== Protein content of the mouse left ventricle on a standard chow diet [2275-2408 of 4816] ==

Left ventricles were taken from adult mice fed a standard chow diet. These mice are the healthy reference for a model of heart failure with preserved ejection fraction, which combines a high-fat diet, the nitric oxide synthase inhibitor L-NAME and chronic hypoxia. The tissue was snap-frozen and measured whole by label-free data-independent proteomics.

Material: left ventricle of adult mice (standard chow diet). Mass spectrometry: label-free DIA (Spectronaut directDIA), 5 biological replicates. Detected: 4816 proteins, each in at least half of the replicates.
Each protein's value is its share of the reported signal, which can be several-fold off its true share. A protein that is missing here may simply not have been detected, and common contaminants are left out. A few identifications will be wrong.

2275. C9 – Complement component C9 [P06683]	9.7 ppm
2276. Hsbp1 – Heat shock factor-binding protein 1 [Q9CQZ1]	9.7 ppm
2277. Hacd1 – Very-long-chain (3R)-3-hydroxyacyl-CoA dehydratase [B9EHK9]	9.7 ppm
2278. Nudt13 – NAD(P)H pyrophosphatase NUDT13, mitochondrial [Q8JZU0]	9.7 ppm
2279. Mrps12 – Small ribosomal subunit protein uS12m [O35680]	9.7 ppm
2280. Pfkfb2 – 6-phosphofructo-2-kinase/fructose-2,6-bisphosphatase 2 [A0A087WRG0]	9.7 ppm
2281. Homer1 – Homer protein homolog 1 [Q9Z2Y3]	9.6 ppm
2282. Tmco1 – Calcium load-activated calcium channel [Q921L3]	9.6 ppm
2283. Dhrs7 – Dehydrogenase/reductase SDR family member 7 [Q9CXR1]	9.6 ppm
2284. Plxnb2 – Plexin-B2 [B2RXS4]	9.6 ppm
2285. Cnot10 – CCR4-NOT transcription complex subunit 10 [A0A5F8MPB8]	9.6 ppm
2286. Eif5b – Eukaryotic translation initiation factor 5B [Q05D44]	9.6 ppm
2287. Hycc1 – Hyccin [Q6P9N1]	9.5 ppm
2288. Glrx3 – Glutaredoxin-3 [Q9CQM9]	9.5 ppm
2289. Ppp6r3 – Serine/threonine-protein phosphatase 6 regulatory subunit 3 [Q922D4]	9.5 ppm
2290. H3c2 – Histone H3.2 [P84228]	9.5 ppm
2291. Oga – Protein O-GlcNAcase [Q9EQQ9]	9.5 ppm
2292. Ighg3 – Ig gamma-3 chain C region [P03987]	9.5 ppm
2293. Them4 – Acyl-coenzyme A thioesterase THEM4 [Q3UUI3]	9.5 ppm
2294. Sec23ip – Sec23 interacting protein [G3X928]	9.5 ppm
2295. Dr1 – Protein Dr1 [Q91WV0]	9.4 ppm
2296. Ppp2r1b – Serine/threonine-protein phosphatase 2A 65 kDa regulatory subunit A beta isoform [Q7TNP2]	9.4 ppm
2297. Rab35 – Ras-related protein Rab-35 [Q6PHN9]	9.4 ppm
2298. Fbxo6 – F-box only protein 6 [Q9QZN4]	9.4 ppm
2299. Dcun1d2 – DCN1-like protein 2 [Q8BZJ7]	9.4 ppm
2300. Mob2 – MOB kinase activator 2 [Q8VI63]	9.4 ppm
2301. Fhl3 – Four and a half LIM domains protein 3 [Q9R059]	9.4 ppm
2302. Thtpa – Thiamine-triphosphatase [Q8JZL3]	9.4 ppm
2303. Cul3 – Cullin-3 [Q9JLV5]	9.4 ppm
2304. Cdc34 – Ubiquitin-conjugating enzyme E2 R1 [Q8CFI2]	9.4 ppm
2305. Mtm1 – Myotubularin [Q9Z2C5]	9.4 ppm
2306. Sec61a1 – Protein transport protein Sec61 subunit alpha isoform 1 [P61620]	9.4 ppm
2307. Mfap2 – Microfibrillar-associated protein 2 [P55002]	9.4 ppm
2308. Spcs2 – Signal peptidase complex subunit 2 [Q9CYN2]	9.4 ppm
2309. Atxn2 – Ataxin-2 [O70305]	9.4 ppm
2310. Steap4 – Metalloreductase STEAP4 [Q923B6]	9.3 ppm
2311. Smpd2 – Sphingomyelin phosphodiesterase 2 [O70572]	9.3 ppm
2312. Coasy – Bifunctional coenzyme A synthase [Q9DBL7]	9.3 ppm
2313. Luc7l2 – Putative RNA-binding protein Luc7-like 2 [Q7TNC4]	9.3 ppm
2314. Card19 – Caspase recruitment domain-containing protein 19 [Q9D1I2]	9.3 ppm
2315. Armc10 – Armadillo repeat-containing protein 10 [Q9D0L7]	9.3 ppm
2316. Coro1c – Coronin-1C [Q9WUM4]	9.3 ppm
2317. Ldah – Lipid droplet-associated hydrolase [Q8BVA5]	9.3 ppm
2318. Celf1 – CUGBP Elav-like family member 1 [P28659]	9.3 ppm
2319. Arhgef1 – Rho guanine nucleotide exchange factor 1 [Q61210]	9.3 ppm
2320. Prpsap1 – Phosphoribosyl pyrophosphate synthase-associated protein 1 [Q9D0M1]	9.3 ppm
2321. Mark2 – Serine/threonine-protein kinase MARK2 [Q05512]	9.3 ppm
2322. Atp6v0a1 – V-type proton ATPase 116 kDa subunit a 1 [Q9Z1G4]	9.3 ppm
2323. Nup93 – Nuclear pore complex protein Nup93 [Q8BJ71]	9.3 ppm
2324. Rbp1 – Retinol-binding protein 1 [Q00915]	9.3 ppm
2325. Sirt2 – NAD-dependent protein deacetylase sirtuin-2 [Q8VDQ8]	9.3 ppm
2326. Trmt10c – tRNA methyltransferase 10 homolog C [Q3UFY8]	9.3 ppm
2327. Ilf3 – Interleukin enhancer-binding factor 3 [Q9Z1X4]	9.3 ppm
2328. Mapk15 – Mitogen-activated protein kinase 15 [Q80Y86]	9.3 ppm
2329. Dbnl – Drebrin-like protein [Q62418]	9.3 ppm
2330. Rab11fip5 – RAB11 family interacting protein 5 (class I) [A0A0N4SW73]	9.3 ppm
2331. Slc20a2 – Sodium-dependent phosphate transporter 2 [Q80UP8]	9.2 ppm
2332. Lcmt1 – Leucine carboxyl methyltransferase 1 [A0A0U1RNF2]	9.2 ppm
2333. Aldh1l2 – Mitochondrial 10-formyltetrahydrofolate dehydrogenase [Q8K009]	9.2 ppm
2334. Polr2m – Polymerase (RNA) II (DNA directed) polypeptide M [A0A3B2WBC6]	9.2 ppm
2335. Hectd1 – E3 ubiquitin-protein ligase [F8WIE5]	9.2 ppm
2336. Gbp2 – Guanylate-binding protein 2 [Q9Z0E6]	9.2 ppm
2337. Trak1 – Trafficking kinesin-binding protein 1 [Q6PD31]	9.2 ppm
2338. Paip1 – Polyadenylate binding protein-interacting protein 1 [F6Y616]	9.2 ppm
2339. Ptpmt1 – Phosphatidylglycerophosphatase and protein-tyrosine phosphatase 1 [Q66GT5]	9.2 ppm
2340. Htatip2 – Protein HTATIP2 [Q9Z2G9]	9.2 ppm
2341. Ctsz – Cathepsin Z [Q9WUU7]	9.1 ppm
2342. Fadd – FAS-associated death domain protein [Q61160]	9.1 ppm
2343. Epdr1 – Mammalian ependymin-related protein 1 [Q99M71]	9.1 ppm
2344. Pls1 – Plastin-1 [Q3V0K9]	9.1 ppm
2345. Inmt – Indolethylamine N-methyltransferase [P40936]	9.1 ppm
2346. Cspg4 – Chondroitin sulfate proteoglycan 4 [Q8VHY0]	9.1 ppm
2347. Prmt5 – Protein arginine N-methyltransferase 5 [A0A0R4J049]	9.1 ppm
2348. Grcc10 – Protein C10 [O35127]	9.1 ppm
2349. Ptbp1 – Polypyrimidine tract-binding protein 1 [P17225]	9.1 ppm
2350. Tesc – Calcineurin B homologous protein 3 [Q9JKL5]	9.1 ppm
2351. Alg13 – UDP-N-acetylglucosamine transferase subunit ALG13 [Q9D8C3]	9 ppm
2352. D3Ertd751e – UPF0462 protein C4orf33 homolog [Q8BGN2]	9 ppm
2353. Ndufaf6 – NADH dehydrogenase (ubiquinone) complex I, assembly factor 6 [A2AIL4]	9 ppm
2354. Top1 – DNA topoisomerase 1 [Q04750]	9 ppm
2355. Ube2r2 – Ubiquitin-conjugating enzyme E2 R2 [Q6ZWZ2]	9 ppm
2356. Q9CRC3 – UPF0235 protein C15orf40 homolog	9 ppm
2357. Palm – Paralemmin-1 [Q9Z0P4]	9 ppm
2358. Alg5 – Dolichyl-phosphate beta-glucosyltransferase [Q9DB25]	9 ppm
2359. Lyrm9 – LYR motif-containing protein 9 [Q3UN90]	9 ppm
2360. Mrc1 – Macrophage mannose receptor 1 [Q61830]	8.9 ppm
2361. Hbb-y – Hemoglobin subunit epsilon-Y2 [P02104]	8.9 ppm
2362. Api5 – Apoptosis inhibitor 5 [O35841]	8.9 ppm
2363. Nenf – Neudesin [Q9CQ45]	8.9 ppm
2364. Prdx4 – Peroxiredoxin-4 [O08807]	8.9 ppm
2365. Myg1 – MYG1 exonuclease [Q9JK81]	8.9 ppm
2366. Tmem33 – Transmembrane protein 33 [Q9CR67]	8.9 ppm
2367. Lrrc10 – Leucine-rich repeat-containing protein 10 [Q8K3W2]	8.9 ppm
2368. Mrps2 – Small ribosomal subunit protein uS2m [Q924T2]	8.9 ppm
2369. Ambp – Protein AMBP [Q07456]	8.9 ppm
2370. Chmp2b – Charged multivesicular body protein 2b [Q8BJF9]	8.9 ppm
2371. Rexo2 – Oligoribonuclease, mitochondrial [Q9D8S4]	8.9 ppm
2372. Zmpste24 – CAAX prenyl protease 1 homolog [Q80W54]	8.9 ppm
2373. Cyfip1 – Cytoplasmic FMR1-interacting protein 1 [Q7TMB8]	8.9 ppm
2374. Strn3 – Striatin, calmodulin binding protein 3 [B2RQS1]	8.9 ppm
2375. Tra2b – Transformer-2 protein homolog beta [P62996]	8.9 ppm
2376. Mfn2 – Mitofusin-2 [Q80U63]	8.9 ppm
2377. Prorsd1 – Prolyl-tRNA synthetase associated domain-containing protein 1 [Q9D820]	8.9 ppm
2378. Aars1 – Alanine--tRNA ligase, cytoplasmic [Q8BGQ7]	8.8 ppm
2379. Top2b – DNA topoisomerase 2-beta [Q64511]	8.8 ppm
2380. Ndrg1 – Protein NDRG1 [Q62433]	8.8 ppm
2381. Bag1 – BAG family molecular chaperone regulator 1 [Q60739]	8.8 ppm
2382. Fn1 – Fibronectin [A0A087WR50]	8.8 ppm
2383. Slc25a46 – Mitochondrial outer membrane protein SLC25A46 [Q9CQS4]	8.8 ppm
2384. Gcn1 – Stalled ribosome sensor GCN1 [E9PVA8]	8.8 ppm
2385. Pepd – Xaa-Pro dipeptidase [Q11136]	8.8 ppm
2386. Emc2 – ER membrane protein complex subunit 2 [Q9CRD2]	8.8 ppm
2387. Ifitm2 – Interferon-induced transmembrane protein 2 [Q99J93]	8.8 ppm
2388. Gnao1 – Guanine nucleotide-binding protein G(o) subunit alpha [P18872]	8.8 ppm
2389. Amph – Amphiphysin [Q7TQF7]	8.8 ppm
2390. Pgm2 – Phosphopentomutase [Q7TSV4]	8.8 ppm
2391. Ddx6 – Probable ATP-dependent RNA helicase DDX6 [P54823]	8.8 ppm
2392. Atp6v1c1 – V-type proton ATPase subunit C 1 [Q9Z1G3]	8.8 ppm
2393. Ddx17 – Probable ATP-dependent RNA helicase DDX17 [Q501J6]	8.8 ppm
2394. Adam10 – Disintegrin and metalloproteinase domain-containing protein 10 [O35598]	8.8 ppm
2395. Tmem14c – Transmembrane protein 14C [Q9CQN6]	8.7 ppm
2396. Obsl1 – Obscurin-like protein 1 [D3YYU8]	8.7 ppm
2397. Hnrnpa1 – Heterogeneous nuclear ribonucleoprotein A1 [P49312]	8.7 ppm
2398. Asah1 – Acid ceramidase [Q9WV54]	8.7 ppm
2399. Mrpl54 – Large ribosomal subunit protein mL54 [Q9CPW3]	8.7 ppm
2400. Inpp1 – Inositol polyphosphate 1-phosphatase [P49442]	8.7 ppm
2401. Strn4 – Striatin-4 [P58404]	8.7 ppm
2402. Abat – 4-aminobutyrate aminotransferase, mitochondrial [P61922]	8.7 ppm
2403. Cd2ap – CD2-associated protein [Q9JLQ0]	8.7 ppm
2404. Strip2 – Striatin-interacting proteins 2 [Q8C9H6]	8.7 ppm
2405. Acox3 – Peroxisomal acyl-coenzyme A oxidase 3 [Q9EPL9]	8.7 ppm
2406. Lgals9 – Galectin-9 [O08573]	8.7 ppm
2407. Metap1 – Methionine aminopeptidase 1 [Q8BP48]	8.7 ppm
2408. Tmed7 – Transmembrane p24 trafficking protein 7 [D3YZZ5]	8.7 ppm